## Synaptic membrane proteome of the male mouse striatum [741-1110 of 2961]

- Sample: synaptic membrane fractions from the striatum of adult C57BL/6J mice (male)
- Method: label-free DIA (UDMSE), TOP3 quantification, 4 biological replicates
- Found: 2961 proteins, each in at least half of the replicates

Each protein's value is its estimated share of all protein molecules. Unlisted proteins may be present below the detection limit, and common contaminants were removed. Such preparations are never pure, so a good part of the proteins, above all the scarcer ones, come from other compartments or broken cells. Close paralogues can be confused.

741. Fscn1, Fascin [Q61553]: 0.04%
742. Cacna1s, Voltage-dependent L-type calcium channel subunit alpha-1S [Q02789]: 0.04%
743. Phyhip, Phytanoyl-CoA hydroxylase-interacting protein [Q8K0S0]: 0.04%
744. Mfn2, Mitofusin-2 [Q80U63]: 0.04%
745. Atp5mk, ATP synthase F(0) complex subunit k, mitochondrial [Q78IK2]: 0.04%
746. H1-2, Histone H1.2 [P15864]: 0.04%
747. Cadps, Calcium-dependent secretion activator 1 [Q80TJ1]: 0.039%
748. Nipsnap2, Protein NipSnap homolog 2 [O55126]: 0.039%
749. Ngef, Ephexin-1 [Q8CHT1]: 0.039%
750. Ntrk2, BDNF/NT-3 growth factors receptor [P15209]: 0.039%
751. Flot2, Flotillin-2 [Q60634]: 0.039%
752. Ppfia2, Liprin-alpha-2 [Q8BSS9]: 0.039%
753. Slc25a31, ADP/ATP translocase 4 [Q3V132]: 0.039%
754. Ppib, Peptidyl-prolyl cis-trans isomerase B [P24369]: 0.039%
755. Hsd17b4, Peroxisomal multifunctional enzyme type 2 [P51660]: 0.039%
756. Naxd, ATP-dependent (S)-NAD(P)H-hydrate dehydratase [Q9CZ42]: 0.039%
757. Cenpe, Centromere-associated protein E [Q6RT24]: 0.039%
758. Grip1, Glutamate receptor-interacting protein 1 [Q925T6]: 0.038%
759. Rpl21, Large ribosomal subunit protein eL21 [O09167]: 0.038%
760. Mlc1, Membrane protein MLC1 [Q8VHK5]: 0.038%
761. Slc1a4, Neutral amino acid transporter A [O35874]: 0.038%
762. Rpl8, Large ribosomal subunit protein uL2 [P62918]: 0.038%
763. Syn3, Synapsin-3 [Q8JZP2]: 0.038%
764. Slc4a10, Sodium-driven chloride bicarbonate exchanger [Q5DTL9]: 0.038%
765. Gda, Guanine deaminase [Q9R111]: 0.038%
766. Rps3, Small ribosomal subunit protein uS3 [P62908]: 0.038%
767. Hars1, Histidine--tRNA ligase, cytoplasmic [Q61035]: 0.038%
768. Gfap, Glial fibrillary acidic protein [P03995]: 0.038%
769. Rpl22, Large ribosomal subunit protein eL22 [P67984]: 0.038%
770. Kif2a, Kinesin-like protein KIF2A [P28740]: 0.038%
771. Cacna1e, Voltage-dependent R-type calcium channel subunit alpha-1E [Q61290]: 0.038%
772. Pdhx, Pyruvate dehydrogenase protein X component, mitochondrial [Q8BKZ9]: 0.038%
773. Slc25a14, Brain mitochondrial carrier protein 1 [Q9Z2B2]: 0.038%
774. Rnf213, E3 ubiquitin-protein ligase RNF213 [E9Q555]: 0.038%
775. Ptprs, Receptor-type tyrosine-protein phosphatase S [B0V2N1]: 0.038%
776. Aldh7a1, Alpha-aminoadipic semialdehyde dehydrogenase [Q9DBF1]: 0.038%
777. Clpp, ATP-dependent Clp protease proteolytic subunit, mitochondrial [O88696]: 0.038%
778. Rps8, Small ribosomal subunit protein eS8 [P62242]: 0.037%
779. Gabra1, Gamma-aminobutyric acid receptor subunit alpha-1 [P62812]: 0.037%
780. Hnrnpk, Heterogeneous nuclear ribonucleoprotein K [P61979]: 0.037%
781. Slc25a18, Mitochondrial glutamate carrier 2 [Q9DB41]: 0.037%
782. Kcnb1, Potassium voltage-gated channel subfamily B member 1 [Q03717]: 0.037%
783. Rab21, Ras-related protein Rab-21 [P35282]: 0.037%
784. Ppid, Peptidyl-prolyl cis-trans isomerase D [Q9CR16]: 0.037%
785. Grid2, Glutamate receptor ionotropic, delta-2 [Q61625]: 0.037%
786. Pdk3, [Pyruvate dehydrogenase (acetyl-transferring)] kinase isozyme 3, mitochondrial [Q922H2]: 0.037%
787. Nebl, LIM zinc-binding domain-containing Nebulette [Q9DC07]: 0.037%
788. Gng4, Guanine nucleotide-binding protein G(I)/G(S)/G(O) subunit gamma-4 [P50153]: 0.037%
789. Dpp10, Inactive dipeptidyl peptidase 10 [Q6NXK7]: 0.037%
790. Nceh1, Neutral cholesterol ester hydrolase 1 [Q8BLF1]: 0.037%
791. Dgkb, Diacylglycerol kinase beta [Q6NS52]: 0.037%
792. Rpl9, Large ribosomal subunit protein uL6 [P51410]: 0.037%
793. Epha4, Ephrin type-A receptor 4 [Q03137]: 0.037%
794. Pcyox1, Prenylcysteine oxidase 1 [Q9CQF9]: 0.037%
795. Pygb, Glycogen phosphorylase, brain form [Q8CI94]: 0.037%
796. Rpl18, Large ribosomal subunit protein eL18 [P35980]: 0.037%
797. Abhd12, Lysophosphatidylserine lipase ABHD12 [Q99LR1]: 0.037%
798. Tjp1, Tight junction protein 1 [P39447]: 0.037%
799. Acadsb, Short/branched chain specific acyl-CoA dehydrogenase, mitochondrial [Q9DBL1]: 0.037%
800. Psd3, PH and SEC7 domain-containing protein 3 [Q2PFD7]: 0.037%
801. Tmod2, Tropomodulin-2 [Q9JKK7]: 0.036%
802. Mpp2, MAGUK p55 subfamily member 2 [Q9WV34]: 0.036%
803. Cdh13, Cadherin-13 [Q9WTR5]: 0.036%
804. Hnrnpa3, Heterogeneous nuclear ribonucleoprotein A3 [Q8BG05]: 0.036%
805. Gnas, Guanine nucleotide-binding protein G(s) subunit alpha isoforms XLas [Q6R0H7]: 0.036%
806. Palm, Paralemmin-1 [Q9Z0P4]: 0.036%
807. Napa, Alpha-soluble NSF attachment protein [Q9DB05]: 0.036%
808. Syt7, Synaptotagmin-7 [Q9R0N7]: 0.036%
809. Stoml2, Stomatin-like protein 2, mitochondrial [Q99JB2]: 0.036%
810. Tmem65, Transmembrane protein 65 [Q4VAE3]: 0.036%
811. Lrp1, Prolow-density lipoprotein receptor-related protein 1 [Q91ZX7]: 0.036%
812. Caskin1, Caskin-1 [Q6P9K8]: 0.036%
813. Rps13, Small ribosomal subunit protein uS15 [P62301]: 0.036%
814. Mapre2, Microtubule-associated protein RP/EB family member 2 [Q8R001]: 0.036%
815. Atm, Serine-protein kinase ATM [Q62388]: 0.036%
816. Acot7, Cytosolic acyl coenzyme A thioester hydrolase [Q91V12]: 0.036%
817. Cct2, T-complex protein 1 subunit beta [P80314]: 0.036%
818. Hsdl1, Inactive hydroxysteroid dehydrogenase-like protein 1 [Q8BTX9]: 0.036%
819. Atp8a1, Phospholipid-transporting ATPase IA [P70704]: 0.036%
820. Dnah5, Dynein axonemal heavy chain 5 [Q8VHE6]: 0.036%
821. Rpl11, Large ribosomal subunit protein uL5 [Q9CXW4]: 0.036%
822. Nedd4l, E3 ubiquitin-protein ligase NEDD4-like [Q8CFI0]: 0.036%
823. Arhgap21, Rho GTPase-activating protein 21 [Q6DFV3]: 0.036%
824. Dnaja1, DnaJ homolog subfamily A member 1 [P63037]: 0.036%
825. Rpl4, Large ribosomal subunit protein uL4 [Q9D8E6]: 0.036%
826. Pafah1b1, Platelet-activating factor acetylhydrolase IB subunit beta [P63005]: 0.036%
827. Esyt2, Extended synaptotagmin-2 [Q3TZZ7]: 0.035%
828. Ndufaf2, NADH dehydrogenase [ubiquinone] 1 alpha subcomplex assembly factor 2 [Q59J78]: 0.035%
829. Micu1, Calcium uptake protein 1, mitochondrial [Q8VCX5]: 0.035%
830. Fasn, Fatty acid synthase [P19096]: 0.035%
831. Brca1, Breast cancer type 1 susceptibility protein homolog [P48754]: 0.035%
832. Map2k1, Dual specificity mitogen-activated protein kinase kinase 1 [P31938]: 0.035%
833. Rpl10, Large ribosomal subunit protein uL16 [Q6ZWV3]: 0.035%
834. Csmd3, CUB and sushi domain-containing protein 3 [Q80T79]: 0.035%
835. Vwa8, von Willebrand factor A domain-containing protein 8 [Q8CC88]: 0.035%
836. Pcbp1, Poly(rC)-binding protein 1 [P60335]: 0.035%
837. Rufy3, Protein RUFY3 [Q9D394]: 0.035%
838. H2bu2, H2B.U histone 2 [Q9D2U9]: 0.035%
839. Uqcr10, Cytochrome b-c1 complex subunit 9 [Q8R1I1]: 0.035%
840. Kcna2, Potassium voltage-gated channel subfamily A member 2 [P63141]: 0.035%
841. Ndufab1, Acyl carrier protein, mitochondrial [Q9CR21]: 0.035%
842. Ckap4, Cytoskeleton-associated protein 4 [Q8BMK4]: 0.035%
843. Slc6a3, Sodium-dependent dopamine transporter [Q61327]: 0.035%
844. Pura, Transcriptional activator protein Pur-alpha [P42669]: 0.035%
845. Lrrk2, Leucine-rich repeat serine/threonine-protein kinase 2 [Q5S006]: 0.035%
846. Gpd1l, Glycerol-3-phosphate dehydrogenase 1-like protein [Q3ULJ0]: 0.035%
847. Gsk3b, Glycogen synthase kinase-3 beta [Q9WV60]: 0.035%
848. Calr, Calreticulin [P14211]: 0.035%
849. Lrpap1, Alpha-2-macroglobulin receptor-associated protein [P55302]: 0.035%
850. Slc17a6, Vesicular glutamate transporter 2 [Q8BLE7]: 0.035%
851. Aldh1b1, Aldehyde dehydrogenase X, mitochondrial [Q9CZS1]: 0.034%
852. Tmx2, Thioredoxin-related transmembrane protein 2 [Q9D710]: 0.034%
853. Pde1b, Dual specificity calcium/calmodulin-dependent 3',5'-cyclic nucleotide phosphodiesterase 1B [Q01065]: 0.034%
854. Nefh, Neurofilament heavy polypeptide [P19246]: 0.034%
855. Picalm, Phosphatidylinositol-binding clathrin assembly protein [Q7M6Y3]: 0.034%
856. Ptpn5, Tyrosine-protein phosphatase non-receptor type 5 [P54830]: 0.034%
857. Gabrb2, Gamma-aminobutyric acid receptor subunit beta-2 [P63137]: 0.034%
858. Sacm1l, Phosphatidylinositol-3-phosphatase SAC1 [Q9EP69]: 0.034%
859. Syp, Synaptophysin [Q62277]: 0.034%
860. Mccc2, Methylcrotonoyl-CoA carboxylase beta chain, mitochondrial [Q3ULD5]: 0.034%
861. Gpr37l1, G-protein coupled receptor 37-like 1 [Q99JG2]: 0.034%
862. Nrn1, Neuritin [Q8CFV4]: 0.034%
863. Gcc2, GRIP and coiled-coil domain-containing protein 2 [Q8CHG3]: 0.034%
864. Jup, Junction plakoglobin [Q02257]: 0.034%
865. Cct5, T-complex protein 1 subunit epsilon [P80316]: 0.034%
866. Abcd3, ATP-binding cassette sub-family D member 3 [P55096]: 0.033%
867. Slc38a3, Sodium-coupled neutral amino acid transporter 3 [Q9DCP2]: 0.033%
868. Pip4k2b, Phosphatidylinositol 5-phosphate 4-kinase type-2 beta [Q80XI4]: 0.033%
869. Tecr, Very-long-chain enoyl-CoA reductase [Q9CY27]: 0.033%
870. Me2, NAD-dependent malic enzyme, mitochondrial [Q99KE1]: 0.033%
871. Cct4, T-complex protein 1 subunit delta [P80315]: 0.033%
872. Cd9, CD9 antigen [P40240]: 0.033%
873. Ndrg4, Protein NDRG4 [Q8BTG7]: 0.033%
874. Lingo1, Leucine-rich repeat and immunoglobulin-like domain-containing nogo receptor-interacting protein 1 [Q9D1T0]: 0.033%
875. Prodh, Proline dehydrogenase 1, mitochondrial [Q9WU79]: 0.033%
876. Slc2a13, Proton myo-inositol cotransporter [Q3UHK1]: 0.033%
877. Cd47, Leukocyte surface antigen CD47 [Q61735]: 0.033%
878. Mapk1, Mitogen-activated protein kinase 1 [P63085]: 0.033%
879. Hsph1, Heat shock protein 105 kDa [Q61699]: 0.033%
880. Actn4, Alpha-actinin-4 [P57780]: 0.033%
881. Prdx6, Peroxiredoxin-6 [O08709]: 0.033%
882. Dync1li1, Cytoplasmic dynein 1 light intermediate chain 1 [Q8R1Q8]: 0.033%
883. Rpl28, Large ribosomal subunit protein eL28 [P41105]: 0.033%
884. Slc8a1, Sodium/calcium exchanger 1 [P70414]: 0.033%
885. Stxbp5, Syntaxin-binding protein 5 [Q8K400]: 0.033%
886. Tmem35a, Novel acetylcholine receptor chaperone [Q9D328]: 0.033%
887. Gsk3a, Glycogen synthase kinase-3 alpha [Q2NL51]: 0.033%
888. Git1, ARF GTPase-activating protein GIT1 [Q68FF6]: 0.033%
889. Rap1a, Ras-related protein Rap-1A [P62835]: 0.032%
890. Mgll, Monoglyceride lipase [O35678]: 0.032%
891. Cab39, Calcium-binding protein 39 [Q06138]: 0.032%
892. Faf2, FAS-associated factor 2 [Q3TDN2]: 0.032%
893. Hk2, Hexokinase-2 [O08528]: 0.032%
894. Diras2, GTP-binding protein Di-Ras2 [Q5PR73]: 0.032%
895. Eef1g, Elongation factor 1-gamma [Q9D8N0]: 0.032%
896. Ccny, Cyclin-Y [Q8BGU5]: 0.032%
897. Myh7, Myosin-7 [Q91Z83]: 0.032%
898. Hint2, Adenosine 5'-monophosphoramidase HINT2 [Q9D0S9]: 0.032%
899. Coro1c, Coronin-1C [Q9WUM4]: 0.032%
900. Micu3, Calcium uptake protein 3, mitochondrial [Q9CTY5]: 0.032%
901. Hmgcl, Hydroxymethylglutaryl-CoA lyase, mitochondrial [P38060]: 0.032%
902. Acad8, Isobutyryl-CoA dehydrogenase, mitochondrial [Q9D7B6]: 0.032%
903. Arhgef2, Rho guanine nucleotide exchange factor 2 [Q60875]: 0.032%
904. Ppfia3, Liprin-alpha-3 [P60469]: 0.032%
905. Lancl2, LanC-like protein 2 [Q9JJK2]: 0.032%
906. Afdn, Afadin [Q9QZQ1]: 0.032%
907. Samd9l, Sterile alpha motif domain-containing protein 9-like [Q69Z37]: 0.032%
908. Nrxn3, Neurexin-3 [Q6P9K9]: 0.032%
909. Cox5a, Cytochrome c oxidase subunit 5A, mitochondrial [P12787]: 0.032%
910. Arl8a, ADP-ribosylation factor-like protein 8A [Q8VEH3]: 0.032%
911. Cyp46a1, Cholesterol 24-hydroxylase [Q9WVK8]: 0.032%
912. Slc25a51, Mitochondrial nicotinamide adenine dinucleotide transporter SLC25A51 [Q5HZI9]: 0.032%
913. Vat1, Synaptic vesicle membrane protein VAT-1 homolog [Q62465]: 0.031%
914. Lnpep, Leucyl-cystinyl aminopeptidase [Q8C129]: 0.031%
915. Mthfd1l, Monofunctional C1-tetrahydrofolate synthase, mitochondrial [Q3V3R1]: 0.031%
916. Pitpna, Phosphatidylinositol transfer protein alpha isoform [P53810]: 0.031%
917. Timm29, Mitochondrial import inner membrane translocase subunit Tim29 [Q8BGX2]: 0.031%
918. Mtnd1, NADH-ubiquinone oxidoreductase chain 1 [P03888]: 0.031%
919. Acadl, Long-chain specific acyl-CoA dehydrogenase, mitochondrial [P51174]: 0.031%
920. Lynx1, Ly-6/neurotoxin-like protein 1 [P0DP60]: 0.031%
921. Armc1, Armadillo repeat-containing protein 1 [Q9D7A8]: 0.031%
922. Vwf, von Willebrand factor [Q8CIZ8]: 0.031%
923. Tagln3, Transgelin-3 [Q9R1Q8]: 0.031%
924. Ca2, Carbonic anhydrase 2 [P00920]: 0.031%
925. Kras, GTPase KRas [P32883]: 0.031%
926. Mlf2, Myeloid leukemia factor 2 [Q99KX1]: 0.031%
927. Gad2, Glutamate decarboxylase 2 [P48320]: 0.031%
928. Hycc2, Hyccin 2 [Q8C729]: 0.031%
929. Dlg1, Disks large homolog 1 [Q811D0]: 0.031%
930. Dync2h1, Cytoplasmic dynein 2 heavy chain 1 [Q45VK7]: 0.031%
931. Rpl14, Large ribosomal subunit protein eL14 [Q9CR57]: 0.03%
932. Dlg3, Disks large homolog 3 [P70175]: 0.03%
933. Nt5dc3, 5'-nucleotidase domain-containing protein 3 [Q3UHB1]: 0.03%
934. Ajm1, Apical junction component 1 homolog [A2AJA9]: 0.03%
935. Pacsin1, Protein kinase C and casein kinase substrate in neurons protein 1 [Q61644]: 0.03%
936. Rab6a, Ras-related protein Rab-6A [P35279]: 0.03%
937. Ssr4, Translocon-associated protein subunit delta [Q62186]: 0.03%
938. Adgrb3, Adhesion G protein-coupled receptor B3 [Q80ZF8]: 0.03%
939. Gatm, Glycine amidinotransferase, mitochondrial [Q9D964]: 0.03%
940. Glg1, Golgi apparatus protein 1 [Q61543]: 0.03%
941. Kctd12, BTB/POZ domain-containing protein KCTD12 [Q6WVG3]: 0.03%
942. Pfkl, ATP-dependent 6-phosphofructokinase, liver type [P12382]: 0.03%
943. Rps3a, Small ribosomal subunit protein eS1 [P97351]: 0.03%
944. Macroh2a1, Core histone macro-H2A.1 [Q9QZQ8]: 0.03%
945. Clybl, Citramalyl-CoA lyase, mitochondrial [Q8R4N0]: 0.03%
946. Epha5, Ephrin type-A receptor 5 [Q60629]: 0.03%, found in 3 of 4
947. Uchl1, Ubiquitin carboxyl-terminal hydrolase isozyme L1 [Q9R0P9]: 0.03%
948. Tst, Thiosulfate sulfurtransferase [P52196]: 0.03%
949. Amph, Amphiphysin [Q7TQF7]: 0.03%
950. Kdm5a, Lysine-specific demethylase 5A [Q3UXZ9]: 0.03%
951. Smc1a, Structural maintenance of chromosomes protein 1A [Q9CU62]: 0.03%
952. Gnb4, Guanine nucleotide-binding protein subunit beta-4 [P29387]: 0.03%
953. Sorbs2, Sorbin and SH3 domain-containing protein 2 [Q3UTJ2]: 0.03%
954. Fhl1, Four and a half LIM domains protein 1 [P97447]: 0.029%
955. H3c1, Histone H3.1 [P68433]: 0.029%
956. Osbpl8, Oxysterol-binding protein-related protein 8 [B9EJ86]: 0.029%
957. Ccdc88a, Girdin [Q5SNZ0]: 0.029%
958. Cap2, Adenylyl cyclase-associated protein 2 [Q9CYT6]: 0.029%
959. Lars2, Probable leucine--tRNA ligase, mitochondrial [Q8VDC0]: 0.029%
960. Ahcyl2, Putative adenosylhomocysteinase 3 [Q68FL4]: 0.029%
961. Rpl13, Large ribosomal subunit protein eL13 [P47963]: 0.029%
962. Ap1b1, AP-1 complex subunit beta-1 [O35643]: 0.029%
963. Rpl24, Large ribosomal subunit protein eL24 [Q8BP67]: 0.029%
964. Rps10, Small ribosomal subunit protein eS10 [P63325]: 0.029%
965. Por, NADPH--cytochrome P450 reductase [P37040]: 0.029%
966. Aldob, Fructose-bisphosphate aldolase B [Q91Y97]: 0.029%
967. Myo7a, Unconventional myosin-VIIa [P97479]: 0.029%
968. Entpd2, Ectonucleoside triphosphate diphosphohydrolase 2 [O55026]: 0.029%
969. Hyou1, Hypoxia up-regulated protein 1 [Q9JKR6]: 0.029%
970. Pkp4, Plakophilin-4 [Q68FH0]: 0.029%
971. Specc1l, Cytospin-A [Q2KN98]: 0.029%
972. Mpst, 3-mercaptopyruvate sulfurtransferase [Q99J99]: 0.029%
973. Acadvl, Very long-chain specific acyl-CoA dehydrogenase, mitochondrial [P50544]: 0.029%
974. Arl6ip5, PRA1 family protein 3 [Q8R5J9]: 0.029%
975. Agap3, Arf-GAP with GTPase, ANK repeat and PH domain-containing protein 3 [Q8VHH5]: 0.029%
976. Farp1, FERM, ARHGEF and pleckstrin domain-containing protein 1 [F8VPU2]: 0.029%
977. Septin2, Septin-2 [P42208]: 0.029%
978. Gphn, Gephyrin [Q8BUV3]: 0.029%
979. Hpcal4, Hippocalcin-like protein 4 [Q8BGZ1]: 0.028%
980. Tnik, Traf2 and NCK-interacting protein kinase [P83510]: 0.028%
981. Prkce, Protein kinase C epsilon type [P16054]: 0.028%
982. Prickle2, Prickle-like protein 2 [Q80Y24]: 0.028%
983. Rpn1, Dolichyl-diphosphooligosaccharide--protein glycosyltransferase subunit 1 [Q91YQ5]: 0.028%
984. Acsl3, Fatty acid CoA ligase Acsl3 [Q9CZW4]: 0.028%
985. Ppp2r5e, Serine/threonine-protein phosphatase 2A 56 kDa regulatory subunit epsilon isoform [Q61151]: 0.028%
986. Dusp3, Dual specificity protein phosphatase 3 [Q9D7X3]: 0.028%
987. Ttyh3, Protein tweety homolog 3 [Q6P5F7]: 0.028%
988. Hmox2, Heme oxygenase 2 [O70252]: 0.028%
989. Ehd3, EH domain-containing protein 3 [Q9QXY6]: 0.028%
990. Gabbr1, Gamma-aminobutyric acid type B receptor subunit 1 [Q9WV18]: 0.028%
991. Atg2b, Autophagy-related protein 2 homolog B [Q80XK6]: 0.028%
992. Rpl17, Large ribosomal subunit protein uL22 [Q9CPR4]: 0.028%
993. Fkbp2, Peptidyl-prolyl cis-trans isomerase FKBP2 [P45878]: 0.028%
994. Rhog, Rho-related GTP-binding protein RhoG [P84096]: 0.028%
995. Map1lc3a, Microtubule-associated protein 1 light chain 3 alpha [Q91VR7]: 0.028%
996. Apool, MICOS complex subunit Mic27 [Q78IK4]: 0.028%
997. Ctnna1, Catenin alpha-1 [P26231]: 0.028%
998. Kcnj4, Inward rectifier potassium channel 4 [P52189]: 0.028%
999. Ehd2, EH domain-containing protein 2 [Q8BH64]: 0.028%
1000. Cnrip1, CB1 cannabinoid receptor-interacting protein 1 [Q5M8N0]: 0.028%
1001. Mccc1, Methylcrotonoyl-CoA carboxylase subunit alpha, mitochondrial [Q99MR8]: 0.028%
1002. Aldh9a1, 4-trimethylaminobutyraldehyde dehydrogenase [Q9JLJ2]: 0.028%
1003. Celsr2, Cadherin EGF LAG seven-pass G-type receptor 2 [Q9R0M0]: 0.028%
1004. Cyb5a, Cytochrome b5 [P56395]: 0.028%
1005. Rpl5, Large ribosomal subunit protein uL18 [P47962]: 0.028%
1006. Olfm1, Noelin [O88998]: 0.028%
1007. Scp2, Sterol carrier protein 2 [P32020]: 0.028%
1008. Tyk2, Non-receptor tyrosine-protein kinase TYK2 [Q9R117]: 0.027%
1009. Rps6, Small ribosomal subunit protein eS6 [P62754]: 0.027%
1010. Tfam, Transcription factor A, mitochondrial [P40630]: 0.027%
1011. Rgs9, Regulator of G-protein signaling 9 [O54828]: 0.027%
1012. Hccs, Holocytochrome c-type synthase [P53702]: 0.027%
1013. Timm22, Mitochondrial import inner membrane translocase subunit Tim22 [Q9CQ85]: 0.027%
1014. Lactb, Serine beta-lactamase-like protein LACTB, mitochondrial [Q9EP89]: 0.027%
1015. Rps24, Small ribosomal subunit protein eS24 [P62849]: 0.027%
1016. Plgrkt, Plasminogen receptor (KT) [Q9D3P8]: 0.027%
1017. Lmnb1, Lamin-B1 [P14733]: 0.027%
1018. Vps35, Vacuolar protein sorting-associated protein 35 [Q9EQH3]: 0.027%
1019. Isoc2a, Isochorismatase domain-containing protein 2A [P85094]: 0.027%
1020. Aldh18a1, Delta-1-pyrroline-5-carboxylate synthase [Q9Z110]: 0.027%
1021. Kntc1, Kinetochore-associated protein 1 [Q8C3Y4]: 0.027%
1022. Hadh, Hydroxyacyl-coenzyme A dehydrogenase, mitochondrial [Q61425]: 0.027%
1023. Bltp1, Bridge-like lipid transfer protein family member 1 [A2AAE1]: 0.027%
1024. Slirp, SRA stem-loop-interacting RNA-binding protein, mitochondrial [Q9D8T7]: 0.027%
1025. Homer1, Homer protein homolog 1 [Q9Z2Y3]: 0.027%
1026. Ctsd, Cathepsin D [P18242]: 0.027%
1027. Enpp6, Glycerophosphocholine cholinephosphodiesterase ENPP6 [Q8BGN3]: 0.027%
1028. Dop1a, Protein DOP1A [Q8BL99]: 0.027%
1029. Scn3a, Sodium channel protein type 3 subunit alpha [A2ASI5]: 0.026%
1030. Sbf1, Myotubularin-related protein 5 [Q6ZPE2]: 0.026%
1031. Uqcrb, Cytochrome b-c1 complex subunit 7 [Q9D855]: 0.026%
1032. Vcl, Vinculin [Q64727]: 0.026%
1033. Dmtn, Dematin [Q9WV69]: 0.026%
1034. Crat, Carnitine O-acetyltransferase [P47934]: 0.026%
1035. Tmed10, Transmembrane emp24 domain-containing protein 10 [Q9D1D4]: 0.026%
1036. Clptm1, Putative lipid scramblase CLPTM1 [Q8VBZ3]: 0.026%
1037. Med12, Mediator of RNA polymerase II transcription subunit 12 [A2AGH6]: 0.026%
1038. Tbcd, Tubulin-specific chaperone D [Q8BYA0]: 0.026%
1039. Sv2c, Synaptic vesicle glycoprotein 2C [Q69ZS6]: 0.026%, found in 3 of 4
1040. Rab2b, Ras-related protein Rab-2B [P59279]: 0.026%
1041. Ehd1, EH domain-containing protein 1 [Q9WVK4]: 0.026%
1042. Srgap2, SLIT-ROBO Rho GTPase-activating protein 2 [Q91Z67]: 0.026%
1043. Gprin1, G protein-regulated inducer of neurite outgrowth 1 [Q3UNH4]: 0.026%
1044. Mark2, Serine/threonine-protein kinase MARK2 [Q05512]: 0.026%
1045. Shank2, SH3 and multiple ankyrin repeat domains protein 2 [Q80Z38]: 0.026%
1046. H2az2, Histone H2A.V [Q3THW5]: 0.026%
1047. Cand1, Cullin-associated NEDD8-dissociated protein 1 [Q6ZQ38]: 0.026%
1048. Syt5, Synaptotagmin-5 [Q9R0N5]: 0.026%
1049. Unc13a, Protein unc-13 homolog A [Q4KUS2]: 0.026%
1050. Syt12, Synaptotagmin-12 [Q920N7]: 0.026%
1051. Lyst, Lysosomal-trafficking regulator [P97412]: 0.026%
1052. Napg, Gamma-soluble NSF attachment protein [Q9CWZ7]: 0.026%
1053. Fam171a2, Protein FAM171A2 [A2A699]: 0.026%
1054. Ndrg3, Protein NDRG3 [Q9QYF9]: 0.026%
1055. Ankrd26, Ankyrin repeat domain-containing protein 26 [Q811D2]: 0.026%
1056. Efr3b, Protein EFR3 homolog B [Q6ZQ18]: 0.026%
1057. Ptprd, Receptor-type tyrosine-protein phosphatase delta [Q64487]: 0.026%
1058. Ccdc127, Coiled-coil domain-containing protein 127 [Q3TC33]: 0.026%
1059. Mink1, Misshapen-like kinase 1 [Q9JM52]: 0.026%
1060. Srr, Serine racemase [Q9QZX7]: 0.026%
1061. Rpl13a, Large ribosomal subunit protein uL13 [P19253]: 0.026%
1062. Cit, Citron Rho-interacting kinase [P49025]: 0.026%
1063. Ddx17, Probable ATP-dependent RNA helicase DDX17 [Q501J6]: 0.025%
1064. Cyrib, CYFIP-related Rac1 interactor B [Q921M7]: 0.025%
1065. Ap3d1, AP-3 complex subunit delta-1 [O54774]: 0.025%
1066. Usp34, Ubiquitin carboxyl-terminal hydrolase 34 [Q6ZQ93]: 0.025%
1067. Coro2b, Coronin-2B [Q8BH44]: 0.025%
1068. Sipa1l1, Signal-induced proliferation-associated 1-like protein 1 [Q8C0T5]: 0.025%
1069. Cacng2, Voltage-dependent calcium channel gamma-2 subunit [O88602]: 0.025%
1070. Actr3b, Actin-related protein 3B [Q641P0]: 0.025%
1071. Mapre1, Microtubule-associated protein RP/EB family member 1 [Q61166]: 0.025%
1072. Stx7, Syntaxin-7 [O70439]: 0.025%
1073. Rpl30, Large ribosomal subunit protein eL30 [P62889]: 0.025%
1074. Ablim1, Actin-binding LIM protein 1 [Q8K4G5]: 0.025%
1075. Gnai3, Guanine nucleotide-binding protein G(i) subunit alpha-3 [Q9DC51]: 0.025%
1076. Myl12b, Myosin regulatory light chain 12B [Q3THE2]: 0.025%
1077. Astn1, Astrotactin-1 [Q61137]: 0.025%
1078. Camsap1, Calmodulin-regulated spectrin-associated protein 1 [A2AHC3]: 0.025%
1079. Gdpd1, Lysophospholipase D GDPD1 [Q9CRY7]: 0.025%
1080. Fam162a, Protein FAM162A [Q9D6U8]: 0.025%
1081. Scai, Protein SCAI [Q8C8N2]: 0.025%
1082. Blm, RecQ-like DNA helicase BLM [O88700]: 0.025%
1083. Myh9, Myosin-9 [Q8VDD5]: 0.025%
1084. Ivd, Isovaleryl-CoA dehydrogenase, mitochondrial [Q9JHI5]: 0.025%
1085. Ptges2, Prostaglandin E synthase 2 [Q8BWM0]: 0.025%
1086. Micos13, MICOS complex subunit MIC13 [Q8R404]: 0.025%
1087. Adcyap1r1, Pituitary adenylate cyclase-activating polypeptide type I receptor [P70205]: 0.025%
1088. Rab11fip5, Rab11 family-interacting protein 5 [Q8R361]: 0.025%
1089. Vps33a, Vacuolar protein sorting-associated protein 33A [Q9D2N9]: 0.025%
1090. Rpl37a, Large ribosomal subunit protein eL43 [P61514]: 0.025%
1091. Ppp2r2b, Serine/threonine-protein phosphatase 2A 55 kDa regulatory subunit B beta isoform [Q6ZWR4]: 0.025%
1092. Atp5pf, ATP synthase peripheral stalk subunit F6, mitochondrial [P97450]: 0.024%
1093. Rps18, Small ribosomal subunit protein uS13 [P62270]: 0.024%
1094. Cep250, Centrosome-associated protein CEP250 [Q60952]: 0.024%
1095. Acsbg1, Long-chain-fatty-acid--CoA ligase ACSBG1 [Q99PU5]: 0.024%
1096. Pfn2, Profilin-2 [Q9JJV2]: 0.024%
1097. Gabra2, Gamma-aminobutyric acid receptor subunit alpha-2 [P26048]: 0.024%
1098. Rmdn3, Regulator of microtubule dynamics protein 3 [Q3UJU9]: 0.024%
1099. Prpsap2, Phosphoribosyl pyrophosphate synthase-associated protein 2 [Q8R574]: 0.024%
1100. Snd1, Staphylococcal nuclease domain-containing protein 1 [Q78PY7]: 0.024%
1101. Mroh2a, Maestro heat-like repeat-containing protein family member 2A [D3Z750]: 0.024%
1102. Nckipsd, NCK-interacting protein with SH3 domain [Q9ESJ4]: 0.024%
1103. Rapgef2, Rap guanine nucleotide exchange factor 2 [Q8CHG7]: 0.024%
1104. Pdk2, [Pyruvate dehydrogenase (acetyl-transferring)] kinase isozyme 2, mitochondrial [Q9JK42]: 0.024%
1105. Tmem11, Transmembrane protein 11, mitochondrial [Q8BK08]: 0.024%
1106. Asrgl1, Isoaspartyl peptidase/L-asparaginase [Q8C0M9]: 0.024%
1107. Acaa1a, 3-ketoacyl-CoA thiolase A, peroxisomal [Q921H8]: 0.024%
1108. Plxna1, Plexin-A1 [P70206]: 0.024%
1109. Hnrnpm, Heterogeneous nuclear ribonucleoprotein M [Q9D0E1]: 0.024%
1110. Stim1, Stromal interaction molecule 1 [P70302]: 0.024%